# Tyw3 (tRNA wybutosine-synthesizing protein 3 homolog) in Mus musculus

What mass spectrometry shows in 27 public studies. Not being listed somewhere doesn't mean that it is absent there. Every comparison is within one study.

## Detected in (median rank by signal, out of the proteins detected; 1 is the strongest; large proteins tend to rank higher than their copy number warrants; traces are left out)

- spinal cord stem cell cultures	#2700 of 4900 (1 study)
- spinal cord neural stem cells	#3400 of 5400 (1 study)
- embryo head	#4100 of 7400 (1 study)
- IMG microglial cells	#4200 of 7700 (2 studies, 3800 to 4700)
- MH22a cells	#3900 of 6300 (1 study)
- spermatogonia	#4400 of 7300 (1 study)
- pluripotent stem cells	#4300 of 7000 (1 study)
- BV-2 cells	#4700 of 8100 (1 study)
- embryonic stem cells	#4400 of 7200 (4 studies, 3900 to 4900)
- B16-F10 cells	#4800 of 7400 (1 study)
- neural progenitor cells	#4400 of 6300 (1 study)
- somites	#5000 of 7800 (1 study)
- posterior presomitic mesoderm	#4800 of 7400 (1 study)
- muscle stem cells	#4700 of 6900 (1 study)
- NIH-3T3 cells	#4700 of 6800 (1 study)
- B cells	#5000 of 7500 (1 study)
- hippocampus	#5300 of 8400 (1 study)
- anterior presomitic mesoderm	#5100 of 7500 (1 study)
- kidney	#6600 of 11000 (1 study)
- brain	#6800 of 11000 (1 study)
- liver	#7300 of 11000 (1 study)

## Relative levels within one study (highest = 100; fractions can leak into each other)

- fractions of neural stem cells: cytosol 100, whole 50, nucleus 25

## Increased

- anti-CD40 (40 h) vs naive, in B cells purified from lymph nodes of adult C57BL/6 mice: quantified only in CD40 (n=3)
- anti-CD40 + IL-4 (40 h) vs naive, in B cells purified from lymph nodes of adult C57BL/6 mice: quantified only in CD40 + IL-4 (n=3)
- anti-IgM (40 h) vs naive, in B cells purified from lymph nodes of adult C57BL/6 mice: quantified only in IgM (n=3)
- anti-IgM + anti-CD40 (40 h) vs naive, in B cells purified from lymph nodes of adult C57BL/6 mice: quantified only in IgM + CD40 (n=3); this study has 2 more such comparisons
- CD3/CD28 activation for 24 h vs non-stimulated, empty vector, in primary CD4+ T cells from mice transduced with an empty vector: 1.8x (n=4)
- CD3/CD28 stimulation for 48 h vs not stimulated, Foxk1 knockout, in CD8+ T cells from wild-type mice: 2.3x (n=4)
- 120 h vs 0 h, in mouse embryonic stem cell-derived gastruloids: 1.6x (n=3)

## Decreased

- TLR9 ligand added vs none, in wild-type B cells stimulated with anti-IgM and anti-CD40, in splenic CD23+ B cells from mice, purified and stimulated in vitro: 1.7x (n=4)
- TLR9 ligand added vs none, in Rock1 knockout B cells stimulated with anti-IgM and anti-CD40, in splenic CD23+ B cells from mice, purified and stimulated in vitro: 1.7x (n=4)
- CMTR1 conditional knockout (Emx1-Cre) vs wild type, in hippocampus of 10-week-old male mice: 1.5x (n=4)
- tirapazamine-resistant subline (kept in 5 µM tirapazamine) vs parental line, in mouse MH22a hepatoma cells: 1.3x (n=3)
- APP NL-G-F knock-in vs wild type, 12 months old, in CD11b-positive microglia isolated from cerebrum of mice: 1.7x (n=3)
- round spermatids vs late diplotene spermatocytes, in sorted male germ cells from mouse testis: 1.7x (n=3)

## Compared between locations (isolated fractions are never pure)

- kidney vs liver, ZT4, in Mus musculus nuclear extract: 2.5x higher (n=3)
- nucleus vs cytosol, in mouse neural stem cells: 4.1x lower (n=4)